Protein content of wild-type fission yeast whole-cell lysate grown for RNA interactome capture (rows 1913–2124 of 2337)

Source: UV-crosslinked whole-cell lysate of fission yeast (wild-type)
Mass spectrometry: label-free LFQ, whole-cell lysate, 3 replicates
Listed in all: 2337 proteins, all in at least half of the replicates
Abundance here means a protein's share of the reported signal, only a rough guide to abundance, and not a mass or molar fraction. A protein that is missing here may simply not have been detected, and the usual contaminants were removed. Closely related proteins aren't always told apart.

Adenylate kinase isoenzyme 6 homolog (fap7): 6.8 ppm, found in 2 of 3; Transport protein particle subunit trs31 (trs31): 6.8 ppm; Translocation protein sec62 (sec62): 6.7 ppm; Protein zds1 (zds1): 6.7 ppm, found in 2 of 3; Uncharacterized but2-like protein C27D7.11c (SPAC27D7.11c): 6.7 ppm; ADP-ribosylation factor 6 (arf6): 6.7 ppm; Vacuolar protein sorting-associated protein 54 (vps54): 6.7 ppm; Putative pyridoxal kinase C18.10 (SPCC18.10): 6.7 ppm; Zinc-type alcohol dehydrogenase-like protein C2E1P3.01 (SPAC2E1P3.01): 6.7 ppm; Probable ethanolamine-phosphate cytidylyltransferase (SPAC15E1.05c): 6.7 ppm; Transcription factor atf1 (atf1): 6.6 ppm; ATP synthase subunit f, mitochondrial (atp17): 6.6 ppm; Uncharacterized protein C688.03c (SPAC688.03c): 6.6 ppm; Pre-mRNA-splicing factor sap61 (sap61): 6.6 ppm, found in 2 of 3; Ubiquinone biosynthesis protein coq4, mitochondrial (coq4): 6.6 ppm; Uncharacterized protein C19A8.11c (SPAC19A8.11c): 6.6 ppm; Conserved oligomeric Golgi complex subunit 6 (cog6): 6.6 ppm; Putative ubiquitin thioesterase otu1 (otu1): 6.5 ppm; Small nuclear ribonucleoprotein-associated protein B (smb1): 6.5 ppm; Spindle pole body protein pcp1 (pcp1): 6.5 ppm; General negative regulator of transcription subunit 2 (not2): 6.5 ppm; NAD(P)H-hydrate epimerase (mug182): 6.5 ppm; Pre-rRNA-processing protein crb3/ipi3 (crb3): 6.5 ppm; DNA-directed RNA polymerase III subunit rpc8 (rpc25): 6.5 ppm; Putative zinc metalloproteinase C607.06c (SPAC607.06c): 6.5 ppm; Ribosomal RNA-processing protein 1 homolog (SPBC9B6.07): 6.5 ppm.
cAMP-independent regulatory protein pac2 (pac2): 6.4 ppm; Uncharacterized ABC transporter ATP-binding protein C323.04 (SPAC323.04): 6.4 ppm, found in 2 of 3; Protein cms1 (cms1): 6.4 ppm; Meiotic recombination protein rec14 (rec14): 6.4 ppm; Exosome complex component csl4 (csl4): 6.4 ppm; Vacuolar amino acid transporter 3 (avt3): 6.4 ppm; SAGA complex subunit Spt7 (spt7): 6.4 ppm, found in 2 of 3; Small ribosomal subunit protein mS33 (rsm27): 6.4 ppm; Splicing factor U2AF-associated protein 2 (uap2): 6.4 ppm; Probable glucose-6-phosphate 1-dehydrogenase C7.13c (SPAC3C7.13c): 6.4 ppm; Ubiquinone biosynthesis monooxygenase COQ6, mitochondrial (coq6): 6.4 ppm; tRNA (guanine-N(7)-)-methyltransferase (trm8): 6.4 ppm; ATPase family gene 2 protein (afg2): 6.4 ppm; Cytochrome P450 regulator dap1 (dap1): 6.3 ppm, found in 2 of 3; Uncharacterized protein C11G11.07 (SPBC11G11.07): 6.3 ppm; Protein scd2/ral3 (scd2): 6.3 ppm; Serine/threonine-protein kinase sck1 (sck1): 6.3 ppm; LSM complex subunit lsm5 (lsm5): 6.3 ppm, found in 2 of 3; Ribosomal RNA-processing protein 15 (rrp15): 6.2 ppm; Uncharacterized protein C4G9.04c (SPAC4G9.04c): 6.2 ppm; Pre-mRNA-splicing factor prp5 (prp5): 6.2 ppm; Thiamine pyrophosphokinase (tnr3): 6.2 ppm, found in 2 of 3; DNA-directed RNA polymerase II subunit rpb7 (rpb7): 6.2 ppm; t-SNARE affecting a late Golgi compartment protein 2 (tlg2): 6.2 ppm; Nucleoporin pom152 (pom152): 6.1 ppm; Uncharacterized N-acetyltransferase C56E4.07 (SPAC56E4.07): 6.1 ppm.
Exocyst complex component sec6 (sec6): 6.1 ppm; Set1 complex component shg1 (shg1): 6.1 ppm; Uncharacterized protein C777.12c (SPCC777.12c): 6 ppm; TPR repeat-containing protein P27G11.02 (SPAP27G11.02): 6 ppm; Gamma tubulin complex adapter mto1 (mto1): 6 ppm; Glutathione transporter 1 (pgt1): 6 ppm; Small ribosomal subunit protein uS8m (mrps8): 5.9 ppm; RNA-binding protein involved in heterochromatin assembly dri1 (dri1): 5.9 ppm; Verprolin (vrp1): 5.9 ppm; Uncharacterized protein C17G6.03 (SPAC17G6.03): 5.9 ppm, found in 2 of 3; Large ribosomal subunit protein P1B (rpp102): 5.9 ppm; pH-response regulator protein palA/rim20 (rim20): 5.8 ppm; RING finger protein ETP1 homolog (SPAC16E8.13): 5.8 ppm; Exosome complex component rrp46 (rrp46): 5.8 ppm; Probable U3 small nucleolar RNA-associated protein 13 (utp13): 5.8 ppm; SAGA complex/transcription factor TFIID complex subunit Taf5 (taf5): 5.8 ppm, found in 2 of 3; Vacuolar protein sorting-associated protein 29 (vps29): 5.8 ppm; Glutathione gamma-glutamylcysteinyltransferase (SPAC3H1.10): 5.7 ppm; Large ribosomal subunit protein bL31m (tam9): 5.7 ppm; Uncharacterized NOC2 family protein C1142.04 (SPAC1142.04): 5.7 ppm; Zinc finger protein rst2 (rst2): 5.7 ppm; CBP3-like protein (cbp3): 5.7 ppm; Peptidyl-prolyl cis-trans isomerase cyp3 (cyp3): 5.7 ppm; Uncharacterized protein C29B5.04c (SPBC29B5.04c): 5.6 ppm; Deoxycytidylate deaminase (SPBC2G2.13c): 5.6 ppm; SAGA complex/transcription factor TFIID complex subunit Taf12 (taf12): 5.6 ppm, found in 2 of 3.
Protein transport protein sec39 (sec39): 5.6 ppm; Exosome complex component rrp42 (rrp42): 5.6 ppm; 18S rRNA (guanine-N(7))-methyltransferase bud23 (bud23): 5.5 ppm; AdoMet-dependent rRNA methyltransferase spb1 (spb1): 5.5 ppm; INO80 complex subunit 5 (iec5): 5.5 ppm; Probable histidinol-phosphatase (SPCC1672.01): 5.5 ppm; Inositol polyphosphate multikinase (arg82): 5.5 ppm; Chromatin structure-remodeling complex subunit rsc9 (rsc9): 5.5 ppm; S-adenosyl-L-methionine-dependent tRNA 4-demethylwyosine synthase (tyw1): 5.5 ppm; Uncharacterized protein C1778.05c (SPBC1778.05c): 5.5 ppm; ENTH domain-containing protein C19F8.03c (SPBC19F8.03c): 5.4 ppm; Pre-mRNA-splicing factor sap62 (sap62): 5.4 ppm; Ubiquitin-conjugating enzyme E2 14 (ubc14): 5.4 ppm; Multisite-specific tRNA:(cytosine-C(5))-methyltransferase trm4b (trm4b): 5.4 ppm; Sorting nexin-4 (snx4): 5.4 ppm; Uncharacterized transcriptional regulatory protein C530.05 (SPBC530.05): 5.4 ppm; Transcription initiation factor TFIID subunit 3 (taf3): 5.3 ppm; RNA cytidine acetyltransferase (nat10): 5.3 ppm; Protein pal1 (pal1): 5.3 ppm, found in 2 of 3; Alpha-glucosidase (mal1): 5.3 ppm; Putative enoyl reductase C646.07c (SPBC646.07c): 5.3 ppm; Target of rapamycin complex subunit wat1 (pop3): 5.3 ppm, found in 2 of 3; Superkiller protein 3 (ski3): 5.2 ppm; Protein IMPACT homolog (yih1): 5.2 ppm; Putative aminodeoxychorismate lyase (SPBC19G7.02): 5.2 ppm, found in 2 of 3; U1 small nuclear ribonucleoprotein usp102 (usp102): 5.2 ppm.
Alpha-ketoglutarate dehydrogenase subunit 4, mitochondrial (kgd4): 5.2 ppm; GDP-Man:Man(3)GlcNAc(2)-PP-Dol alpha-1,2-mannosyltransferase (alg11): 5.2 ppm; Protein kinase dsk1 (dsk1): 5.2 ppm; Putative pyruvate decarboxylase C13A11.06 (SPAC13A11.06): 5.2 ppm; Uncharacterized oxidoreductase C4H3.08 (SPAC4H3.08): 5.1 ppm; RNA-binding protein rsd1 (rsd1): 5.1 ppm; Condensin complex subunit 2 (cnd2): 5.1 ppm; Uncharacterized TLC domain-containing protein C17A2.02c (SPAC17A2.02c): 5.1 ppm; Microtubule protein alp7 (alp7): 5.1 ppm; Very-long-chain 3-oxoacyl-CoA reductase (SPAC4G9.15): 5.1 ppm; Putative ribosomal recycling factor, mitochondrial (rrf1): 5 ppm, found in 2 of 3; Putative primary metabolism protein prl65 (prl65): 5 ppm; Mediator of RNA polymerase II transcription subunit 27 (med27): 5 ppm; Arrestin domain-containing protein C31A2.12 (SPAC31A2.12): 5 ppm; rRNA biogenesis protein rrp36 (rrp36): 5 ppm; Succinate dehydrogenase assembly factor 4, mitochondrial (SPBC26H8.16): 4.9 ppm, found in 2 of 3; Cell polarity protein mod5 (mod5): 4.9 ppm; Calcium-transporting ATPase 2 (pmc1): 4.9 ppm, found in 2 of 3; Sorting nexin-41 (snx41): 4.9 ppm; Large ribosomal subunit protein uL24m (mrpl40): 4.9 ppm; Inositol-pentakisphosphate 2-kinase (ipk1): 4.8 ppm, found in 2 of 3; Lysine-specific histone demethylase 2 (lsd2): 4.8 ppm, found in 2 of 3; Metaxin-like protein C409.19c (SPBC409.19c): 4.8 ppm; Set1 complex component ash2 (ash2): 4.8 ppm; Uncharacterized AAA domain-containing protein C328.04 (SPAC328.04): 4.8 ppm, found in 2 of 3; Uncharacterized bolA-like protein C4B3.11c (SPCC4B3.11c/dnt1): 4.8 ppm, found in 2 of 3.
ATP-dependent RNA helicase drs1 (drs1): 4.8 ppm; Uncharacterized acyltransferase C1851.02 (SPAC1851.02): 4.8 ppm; UBX domain-containing protein 10 (ucp10): 4.8 ppm; Tyrosine-protein phosphatase yvh1 (yvh1): 4.7 ppm; SAGA complex subunit Sus1 (sus1): 4.7 ppm; Nuclear elongation and deformation protein 1 (ned1): 4.7 ppm; Serine/threonine-protein kinase oca2 (oca2): 4.7 ppm; Exocyst complex component exo70 (exo70): 4.7 ppm; Pre-rRNA-processing protein las1 (las1): 4.6 ppm; Exocyst complex component sec10 (sec10): 4.6 ppm; Helicase swr1 (swr1): 4.6 ppm; Vacuolar protein sorting-associated protein vts1 (vts1): 4.6 ppm; PARP-type zinc finger-containing protein C2A9.07c (SPBC2A9.07c): 4.6 ppm, found in 2 of 3; Replication factor C subunit 5 (rfc5): 4.6 ppm; DNA-directed RNA polymerase III subunit rpc9 (rpc17): 4.6 ppm; Cleavage and polyadenylation factor complex subunit C74.02c (SPCC74.02c): 4.6 ppm; Ribosome biogenesis protein nsa1 (nsa1): 4.6 ppm, found in 2 of 3; U3 small nucleolar RNA-associated protein 22 (utp22): 4.5 ppm, found in 2 of 3; Histone-lysine N-methyltransferase, H3 lysine-36 specific (set2): 4.5 ppm; ATP-dependent RNA helicase mtr4 (mtr4): 4.5 ppm; Periodic tryptophan protein 2 homolog (SPBC713.04c): 4.5 ppm; Uncharacterized exonuclease C637.09 (SPAC637.09): 4.5 ppm; Fork head protein homolog 2 (fkh2): 4.5 ppm, found in 2 of 3; Phospholipid-transporting ATPase accessory subunit ivn1 (ivn1): 4.4 ppm, found in 2 of 3; COX assembly mitochondrial protein 2 (cmc2): 4.4 ppm; Lap-Emerin-Man domain protein 2 (lem2): 4.4 ppm, found in 2 of 3.
Protein MIX23 (cid2): 4.4 ppm, found in 2 of 3; TBC domain-containing protein C1952.17c (SPAC1952.17c): 4.4 ppm; Exosome complex component mtr3 (mtr3): 4.4 ppm; Paired amphipathic helix protein pst3 (pst3): 4.4 ppm; Protein mak16 (mak16): 4.3 ppm; E3 ubiquitin-protein ligase dbl4 (dbl4): 4.3 ppm; UBP9-binding protein bun107 (bun107): 4.3 ppm; AP-1-like transcription factor (pap1): 4.3 ppm, found in 2 of 3; Signal recognition particle receptor subunit beta (srp102): 4.3 ppm; Chitin synthase regulatory factor 3 (chr3): 4.3 ppm, found in 2 of 3; Protein adenylyltransferase SelO, mitochondrial (SPAC20G4.05c): 4.3 ppm; Uncharacterized amino-acid permease P7G5.06 (SPAP7G5.06): 4.3 ppm; DNA replication licensing factor mcm5 (mcm5): 4.3 ppm; Serine/threonine-protein kinase gad8 (gad8): 4.3 ppm; Chromatin structure-remodeling complex subunit sfh1 (sfh1): 4.3 ppm; Charged multivesicular body protein 7 (cmp7): 4.2 ppm; Putative phospholipase A2 (plg7): 4.2 ppm; AP-3 complex subunit beta (apl6): 4.2 ppm, found in 2 of 3; Chromatin structure-remodeling complex subunit snf21 (snf21): 4.2 ppm; Large ribosomal subunit protein uL11m (mrpl19): 4.2 ppm; Geranylgeranyl transferase type-2 subunit alpha (bet4): 4.2 ppm; Transcriptional regulatory protein sds3 (sds3): 4.2 ppm; DNA repair/transcription protein mms19 (mms19): 4.2 ppm; Kinetochore protein ndc80 (ndc80): 4.1 ppm; NAD-dependent histone deacetylase sir2 (sir2): 4.1 ppm; cytokinesis protein 3 (cyk3): 4.1 ppm.
DNA-directed RNA polymerase III subunit rpc3 (rpc82): 4.1 ppm, found in 2 of 3; Ankyrin and IPT/TIG repeat-containing protein C26H5.05 (SPAC26H5.05): 4.1 ppm; tRNA (guanine(37)-N(1))-methyltransferase (trm5): 4.1 ppm; Probable vacuolar protein sorting-associated protein 16 homolog (vps16): 4 ppm; Ribosome assembly protein 1 (ria1): 4 ppm; Ubiquitin-activating enzyme E1-like (uba2): 4 ppm; DnaJ-related protein spj1 (spj1): 4 ppm; Uncharacterized RNA-binding protein C428.12c (SPBC428.12c): 4 ppm; Small ribosomal subunit protein bS18m (rsm18): 4 ppm, found in 2 of 3; Ribosomal RNA-processing protein 7 (rrp7): 4 ppm; Large ribosomal subunit protein mL61 (mrp49): 3.9 ppm; Bis(5'-nucleosyl)-tetraphosphatase [asymmetrical] (aph1): 3.9 ppm, found in 2 of 3; Shugoshin-2 (sgo2): 3.9 ppm; Uncharacterized kinase C1B1.02c (SPAC1B1.02c): 3.9 ppm, found in 2 of 3; tRNA endonuclease vms1 (vms1): 3.9 ppm, found in 2 of 3; Peptidylprolyl isomerase cyp7 (cyp7): 3.9 ppm; Geranylgeranyl transferase type-2 subunit beta (ptb1): 3.9 ppm; Uncharacterized dipeptidase C965.12 (SPCC965.12): 3.9 ppm, found in 2 of 3; Uncharacterized protein new2 (new2): 3.9 ppm; Trehalose-phosphatase (tps2): 3.8 ppm, found in 2 of 3; Inclusion body clearance protein IML2 (SPBC83.16c): 3.8 ppm; Mitochondrial import inner membrane translocase subunit tim21 (tim21): 3.8 ppm; Decaprenyl-diphosphate synthase subunit 2 (dlp1): 3.8 ppm; Small ribosomal subunit protein mS35 (rsm24): 3.8 ppm; Serine/threonine-protein kinase ksp1 (ksp1): 3.8 ppm; Uncharacterized protein C57A10.07 (SPAC57A10.07): 3.8 ppm.
Probable transcriptional regulatory protein C8D2.12c (pi053): 3.7 ppm; DSC E3 ubiquitin ligase complex subunit 2 (dsc2): 3.7 ppm, found in 2 of 3; RNA polymerase II nuclear localization protein iwr1 (iwr1): 3.7 ppm, found in 2 of 3; Large ribosomal subunit protein mL43 (mrpl51): 3.7 ppm.